## Cyth1, Cytohesin-1, Rattus norvegicus

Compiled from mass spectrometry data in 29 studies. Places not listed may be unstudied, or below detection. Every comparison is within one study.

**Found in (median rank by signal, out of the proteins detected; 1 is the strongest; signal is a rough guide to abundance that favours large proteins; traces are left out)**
• INS-1E cells | #1900 of 6300 (2 studies, 1500 to 2300)
• hippocampus | #2300 of 6800 (4 studies, 1600 to 3100)
• cerebellum molecular layer | #2200 of 5100 (1 study)
• heart left ventricle | #1900 of 3900 (1 study)
• medial prefrontal cortex | #2100 of 4500 (1 study)
• heart | #2200 of 4500 (6 studies, 1800 to 2900)
• cerebellar white matter | #2200 of 4900 (1 study)
• frontal cortex | #2700 of 6700 (1 study)
• spinal cord | #2300 of 4600 (2 studies, 1200 to 3400)
• right ventricle | #2500 of 5300 (1 study)
• left ventricle | #2500 of 5400 (1 study)
• INS-1 832/13 cells | #2000 of 3200 (1 study)
• brain | #2800 of 5800 (2 studies, 2300 to 3200)
• submandibular gland | #2800 of 4700 (1 study)
• trigeminal ganglion | #2900 of 4800 (1 study)
• cerebral cortex | #2700 of 3900 (1 study)
• cardiomyocytes | #3300 of 5500 (1 study)
• INS-1 cells | #3200 of 5000 (1 study)
• NR8383 cells | #3500 of 6000 (1 study)
• neurointermediate lobe of pituitary | #5400 of 7800 (1 study)

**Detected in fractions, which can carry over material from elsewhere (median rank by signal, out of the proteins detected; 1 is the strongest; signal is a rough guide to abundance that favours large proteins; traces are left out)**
• INS-1E cells, cytoplasm | #1200 of 6800 (1 study)
• INS-1E cells, nucleus | #2600 of 9300 (1 study)

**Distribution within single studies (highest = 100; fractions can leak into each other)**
• right ventricle 100, left ventricle 97, left atrium 28, right atrium 27
• fractions of INS-1E cells: cytoplasm 100, whole 34, nucleus 30, membranes 9

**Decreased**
• neonatal rat ventricular myocytes in culture | Tbx18 transduction vs GFP transduction | 1.3x (n=5)

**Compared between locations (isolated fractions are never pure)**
• Rattus norvegicus INS-1E cells | cytoplasm vs total lysate | 2.1x higher (n=3)
• Rattus norvegicus INS-1E cells | membrane fraction vs total lysate | 4.5x lower (n=3)
• heart tissue of rats | left atrium vs left ventricle | 3.5x lower (n=3)
• heart tissue of rats | right atrium vs right ventricle | 3.7x lower (n=3)